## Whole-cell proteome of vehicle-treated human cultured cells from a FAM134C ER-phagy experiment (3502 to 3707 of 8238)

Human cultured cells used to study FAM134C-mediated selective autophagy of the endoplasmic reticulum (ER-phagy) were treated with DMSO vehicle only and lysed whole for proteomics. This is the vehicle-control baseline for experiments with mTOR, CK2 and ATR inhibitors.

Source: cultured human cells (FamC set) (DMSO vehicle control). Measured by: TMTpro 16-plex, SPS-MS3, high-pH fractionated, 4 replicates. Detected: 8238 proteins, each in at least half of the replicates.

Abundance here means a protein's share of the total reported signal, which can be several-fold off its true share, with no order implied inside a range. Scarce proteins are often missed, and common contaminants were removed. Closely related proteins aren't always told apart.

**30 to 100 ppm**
AAMP (Angio-associated migratory cell protein); ACAP2 (Arf-GAP with coiled-coil, ANK repeat and PH domain-containing protein 2); ACBD5 (Acyl-CoA-binding domain-containing protein 5); ACOT13 (Acyl-coenzyme A thioesterase 13); AKT2 (RAC-beta serine/threonine-protein kinase); ANKRD50 (Ankyrin repeat domain-containing protein 50); AP3S1 (AP-3 complex subunit sigma-1); APRT (Adenine phosphoribosyltransferase); ARL2 (ADP-ribosylation factor-like protein 2); ATP1A3 (Sodium/potassium-transporting ATPase subunit alpha-3); ATP1B3 (Sodium/potassium-transporting ATPase subunit beta-3); BAP1 (Ubiquitin carboxyl-terminal hydrolase BAP1); BRK1 (Protein BRICK1); BRPF1 (Peregrin); C1GALT1C1 (C1GALT1-specific chaperone 1); CA2 (Carbonic anhydrase 2); CAP2 (Adenylyl cyclase-associated protein 2); CASP7 (Caspase-7); CASP8 (Caspase-8); CCNH (Cyclin-H); CDC25C (M-phase inducer phosphatase 3); CDC45 (Cell division control protein 45 homolog); CDK9 (Cyclin-dependent kinase 9); CEP128 (Centrosomal protein of 128 kDa); CHEK1 (Serine/threonine-protein kinase Chk1); CHUK (Inhibitor of nuclear factor kappa-B kinase subunit alpha).
CIAO1 (Probable cytosolic iron-sulfur protein assembly protein CIAO1); CISD2 (CDGSH iron-sulfur domain-containing protein 2); CLK1 (Dual specificity protein kinase CLK1); CLP1 (Polyribonucleotide 5'-hydroxyl-kinase Clp1); COMMD3 (COMM domain-containing protein 3); CRMP1 (Dihydropyrimidinase-related protein 1); CTBP2 (C-terminal-binding protein 2); CWF19L2 (CWF19-like protein 2); CYFIP2 (Cytoplasmic FMR1-interacting protein 2); DAPK3 (Death-associated protein kinase 3); DHODH (Dihydroorotate dehydrogenase (quinone), mitochondrial); DHPS (Deoxyhypusine synthase); DHRS4 (Dehydrogenase/reductase SDR family member 4); DIABLO (Diablo IAP-binding mitochondrial protein); DICER1 (Endoribonuclease Dicer); DNAJB14 (DnaJ homolog subfamily B member 14); DNAJB2 (DnaJ homolog subfamily B member 2); DOCK6 (Dedicator of cytokinesis protein 6); DPH6 (Diphthine--ammonia ligase); DSCC1 (Sister chromatid cohesion protein DCC1); DTNB (Dystrobrevin beta); DUS3L (tRNA-dihydrouridine(47) synthase [NAD(P)(+)]-like); DYSF (Dysferlin); ELFN1 (Protein ELFN1); EP300 (Histone acetyltransferase p300); EPDR1 (Mammalian ependymin-related protein 1).
EXOC6 (Exocyst complex component 6); EZH2 (Histone-lysine N-methyltransferase EZH2); FAM111A (Serine protease FAM111A); FNDC3B (Fibronectin type III domain-containing protein 3B); FOCAD (Focadhesin); FUT8 (Alpha-(1,6)-fucosyltransferase); GATB (Glutamyl-tRNA(Gln) amidotransferase subunit B, mitochondrial); GCSH (Glycine cleavage system H protein, mitochondrial); GDAP2 (Ganglioside-induced differentiation-associated protein 2); GIT1 (ARF GTPase-activating protein GIT1); GMPPA (Mannose-1-phosphate guanylyltransferase regulatory subunit alpha); GNG12 (Guanine nucleotide-binding protein G(I)/G(S)/G(O) subunit gamma-12); GOLGA1 (Golgin subfamily A member 1); GOSR1 (Golgi SNAP receptor complex member 1); GPAT3 (Glycerol-3-phosphate acyltransferase 3); GPC4 (Glypican-4); GSDMD (Gasdermin-D); GSK3A (Glycogen synthase kinase-3 alpha); H3-3A (Histone H3.3); HAUS4 (HAUS augmin-like complex subunit 4); HEATR6 (HEAT repeat-containing protein 6); HIRA (Protein HIRA); HMOX1 (Heme oxygenase 1); HPCAL1 (Hippocalcin-like protein 1); HPS5 (BLOC-2 complex member HPS5); HS2ST1 (Heparan sulfate 2-O-sulfotransferase 1).
HTRA2 (Serine protease HTRA2, mitochondrial); IBA57 (Iron-sulfur cluster assembly factor IBA57, mitochondrial); IDH3G (Isocitrate dehydrogenase [NAD] subunit gamma, mitochondrial); IREB2 (Iron-responsive element-binding protein 2); ITPR2 (Inositol 1,4,5-trisphosphate-gated calcium channel ITPR2); JUND (Transcription factor JunD); KCTD9 (BTB/POZ domain-containing protein KCTD9); KIF13B (Kinesin-like protein KIF13B); KIFC3 (Kinesin-like protein KIFC3); LEO1 (RNA polymerase-associated protein LEO1); LIN9 (Protein lin-9 homolog); LYPLA1 (Acyl-protein thioesterase 1); LZTFL1 (Leucine zipper transcription factor-like protein 1); MAN1A2 (Mannosyl-oligosaccharide 1,2-alpha-mannosidase IB); MAP3K7 (Mitogen-activated protein kinase kinase kinase 7); MARS2 (Methionine--tRNA ligase, mitochondrial); MCM10 (Protein MCM10 homolog); MFSD10 (Major facilitator superfamily domain-containing protein 10); MOB4 (MOB-like protein phocein); MORF4L2 (Mortality factor 4-like protein 2); MPHOSPH8 (M-phase phosphoprotein 8); MRPL10 (Large ribosomal subunit protein uL10m); MRPL53 (Large ribosomal subunit protein mL53); MRPS17 (Small ribosomal subunit protein uS17m); MRPS18A (Large ribosomal subunit protein mL66); MSH3 (DNA mismatch repair protein Msh3).
MT-CO2 (Cytochrome c oxidase subunit 2); NCDN (Neurochondrin); NCEH1 (Neutral cholesterol ester hydrolase 1); NCS1 (Neuronal calcium sensor 1); NDUFA5 (NADH dehydrogenase [ubiquinone] 1 alpha subcomplex subunit 5); NECAP2 (Adaptin ear-binding coat-associated protein 2); NEIL2 (Endonuclease 8-like 2); NEK7 (Serine/threonine-protein kinase Nek7); NFX1 (Transcriptional repressor NF-X1); NGRN (Neugrin); NLE1 (Notchless protein homolog 1); NMI (N-myc-interactor); NRBP1 (Nuclear receptor-binding protein); NSMCE4A (Non-structural maintenance of chromosomes element 4 homolog A); NT5C (5'(3')-deoxyribonucleotidase, cytosolic type); NUBP1 (Cytosolic Fe-S cluster assembly factor NUBP1); NUCB1 (Nucleobindin-1); NUDT1 (Oxidized purine nucleoside triphosphate hydrolase); OCLN (Occludin); PDPK1 (3-phosphoinositide-dependent protein kinase 1); PHF5A (PHD finger-like domain-containing protein 5A); PHF8 (Histone lysine demethylase PHF8); PIH1D1 (PIH1 domain-containing protein 1); PLEKHO2 (Pleckstrin homology domain-containing family O member 2); POFUT1 (GDP-fucose protein O-fucosyltransferase 1); POLR2D (DNA-directed RNA polymerase II subunit RPB4).
PPA2 (Inorganic pyrophosphatase 2, mitochondrial); PPP1R2 (Protein phosphatase inhibitor 2); PRKCI (Protein kinase C iota type); PRPF38A (Pre-mRNA-splicing factor 38A); PRPF40B (Pre-mRNA-processing factor 40 homolog B); PSMD10 (26S proteasome non-ATPase regulatory subunit 10); PTGR1 (Prostaglandin reductase 1); PURB (Transcriptional regulator protein Pur-beta); RAB31 (Ras-related protein Rab-31); RABGEF1 (Rab5 GDP/GTP exchange factor); RABGGTB (Geranylgeranyl transferase type-2 subunit beta); RAP1A (Ras-related protein Rap-1A); RAPH1 (Ras-associated and pleckstrin homology domains-containing protein 1); RARS2 (Probable arginine--tRNA ligase, mitochondrial); RASA3 (Ras GTPase-activating protein 3); RBPJ (Recombining binding protein suppressor of hairless); RDH14 (Retinol dehydrogenase 14); RHEB (GTP-binding protein Rheb); RNF123 (E3 ubiquitin-protein ligase RNF123); RPL36A (Large ribosomal subunit protein eL42); RPP38 (Ribonuclease P protein subunit p38); RPS6KB1 (Ribosomal protein S6 kinase beta-1); RXRB (Retinoic acid receptor RXR-beta); SAMD9 (Sterile alpha motif domain-containing protein 9); SENP1 (Sentrin-specific protease 1); SETD7 (Histone-lysine N-methyltransferase SETD7).
SLC1A4 (Neutral amino acid transporter A); SLC25A15 (Mitochondrial ornithine transporter 1); SLC30A9 (Proton-coupled zinc antiporter SLC30A9, mitochondrial); SLC35B2 (Adenosine 3'-phospho 5'-phosphosulfate transporter 1); SMARCD1 (SWI/SNF-related matrix-associated actin-dependent regulator of chromatin subfamily D member 1); SMG6 (Telomerase-binding protein EST1A); SMN1 (Survival motor neuron protein); SPAG7 (Sperm-associated antigen 7); SPOUT1 (28S rRNA (uridine-N(3))-methyltransferase); STAT2 (Signal transducer and activator of transcription 2); TAF3 (Transcription initiation factor TFIID subunit 3); TAF9 (Transcription initiation factor TFIID subunit 9); TENM2 (Teneurin-2); TFB1M (Dimethyladenosine transferase 1, mitochondrial); THAP12 (52 kDa repressor of the inhibitor of the protein kinase); TMED7 (Transmembrane emp24 domain-containing protein 7); TMEM109 (Voltage-gated monoatomic cation channel TMEM109); TMEM131 (Transmembrane protein 131); TNIP1 (TNFAIP3-interacting protein 1); TOMM22 (Mitochondrial import receptor subunit TOM22 homolog); TP53I3 (Quinone oxidoreductase PIG3); TPD52 (Tumor protein D52); TRABD (TraB domain-containing protein); TRAPPC11 (Trafficking protein particle complex subunit 11); TRIM21 (E3 ubiquitin-protein ligase TRIM21); TRIM32 (E3 ubiquitin-protein ligase TRIM32).
TRIOBP (TRIO and F-actin-binding protein); TRIR (Telomerase RNA component interacting RNase); TTC27 (Tetratricopeptide repeat protein 27); TUBB2A (Tubulin beta-2A chain); TYK2 (Non-receptor tyrosine-protein kinase TYK2); UBA3 (NEDD8-activating enzyme E1 catalytic subunit); UBLCP1 (Ubiquitin-like domain-containing CTD phosphatase 1); UBN1 (Ubinuclein-1); UEVLD (Ubiquitin-conjugating enzyme E2 variant 3); UIMC1 (BRCA1-A complex subunit RAP80); URGCP (Up-regulator of cell proliferation); URI1 (Unconventional prefoldin RPB5 interactor 1); USF1 (Upstream stimulatory factor 1); USP22 (Ubiquitin carboxyl-terminal hydrolase 22); VAV2 (Guanine nucleotide exchange factor VAV2); VIPAS39 (Spermatogenesis-defective protein 39 homolog); VPS13D (Intermembrane lipid transfer protein VPS13D); VPS4A (Vacuolar protein sorting-associated protein 4A); VPS51 (Vacuolar protein sorting-associated protein 51 homolog); WDR35 (WD repeat-containing protein 35); WDR59 (GATOR2 complex protein WDR59); ZBTB1 (Zinc finger and BTB domain-containing protein 1); ZBTB10 (Zinc finger and BTB domain-containing protein 10); ZFYVE1 (Zinc finger FYVE domain-containing protein 1).